== SAOUHSC_01677 – NfeD domain-containing protein, Staphylococcus aureus ==

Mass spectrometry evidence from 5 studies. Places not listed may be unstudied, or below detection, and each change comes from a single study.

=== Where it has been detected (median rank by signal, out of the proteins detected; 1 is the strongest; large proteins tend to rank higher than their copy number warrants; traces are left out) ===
cultured cells; no. 610 of 1500 (4 studies, 340 to 1100)

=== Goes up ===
monensin-resistant mutant 2 vs susceptible parent strain — Staphylococcus aureus USA300 JE2 strains grown in Mueller-Hinton broth — 1.5-fold (n=2)
monensin-resistant mutant 4 vs susceptible parent strain — Staphylococcus aureus USA300 JE2 strains grown in Mueller-Hinton broth — 1.4-fold (n=2)

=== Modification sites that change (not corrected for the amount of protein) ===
T219 phosphorylation (Q2FXZ8): acidic pH 5.5 vs pH 7.4, wild type — Staphylococcus aureus NCTC 8325 cells — 2.2-fold lower (n=4)